# Ferritin (ftn-2) in Caenorhabditis elegans

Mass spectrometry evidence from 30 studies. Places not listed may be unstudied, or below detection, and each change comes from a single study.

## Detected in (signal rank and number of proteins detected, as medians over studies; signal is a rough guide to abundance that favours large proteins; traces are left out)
whole organism — #260 of 3800 (7 studies, 67 to 790)
larva — #250 of 3300 (1 study)
dauer larva — #410 of 3100 (1 study)
L4 larva — #300 of 1700 (1 study)
young adult — #580 of 4900 (3 studies, 180 to 970)
whole body — #610 of 4900 (6 studies, 42 to 910)
whole animal — #660 of 3600 (4 studies, 93 to 2000)
embryo — #540 of 1900 (1 study)
whole worm — #500 of 1400 (1 study)
gonad — #700 of 2700 (1 study)
adult worm — #1200 of 2100 (1 study)
intestine — #1400 of 2100 (1 study)

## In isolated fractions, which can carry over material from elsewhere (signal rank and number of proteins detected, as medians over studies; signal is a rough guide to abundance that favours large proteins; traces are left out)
whole-animal lysate, soluble fraction — #74 of 4000 (1 study)
whole animal, insoluble fraction — #160 of 3900 (1 study)
whole animal, polysomes — #540 of 2900 (1 study)

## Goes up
L3 larvae (exiting dauer) vs dauer larvae — whole daf-2(e1370) mutant Caenorhabditis elegans larvae — 1.9x (n=3)
day 6 vs day 0, wild type — insoluble protein aggregates from Caenorhabditis elegans — 2.4x (n=3)
added Sip1 vs no added chaperone — soluble fraction of lysate from non-synchronized hsp-17 deletion Caenorhabditis elegans heated at 37 °C — 1.6x (n=4)

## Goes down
adult day 5 vs adult day 1 — single whole adult Caenorhabditis elegans worms — 1.8x (n=11)
UV-B (60 mJ/cm2, 6 h) vs mock treatment — whole L1 larvae of Caenorhabditis elegans (wild type N2) — 1.5x (n=5)
day 5 vs day 1 of adulthood, wild type — whole adult C. elegans worms — 2.1x (n=4)
daf-2(e1370) vs wild type, both at day 15 of adulthood — whole adult C. elegans worms — 3.7x (n=4)
adult day 12 vs adult day 2, both control RNAi — whole adult Caenorhabditis elegans worms fed E. coli HT115 — 2.5x (n=5)
ptl-1(ok621) knockout vs wild type — whole adult Caenorhabditis elegans worms at day 2 — 2.1x (n=3)

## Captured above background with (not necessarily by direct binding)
SUTU-7::TurboID pull-down vs rab-3 promoter TurboID control pull-down — streptavidin pull-downs from whole-worm lysates of Caenorhabditis elegans — 4.3x (n=3)
ENDU-2::EGFP pull-down vs control pull-down — anti-GFP immunoprecipitates from Caenorhabditis elegans animals — quantified only in ENDU-2 IP (n=2)

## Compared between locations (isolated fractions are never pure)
gonad vs intestine, single-worm tissue — Caenorhabditis elegans — 5.8x lower (n=6)
gonad vs intestine — Caenorhabditis elegans — 3.4x lower (n=3)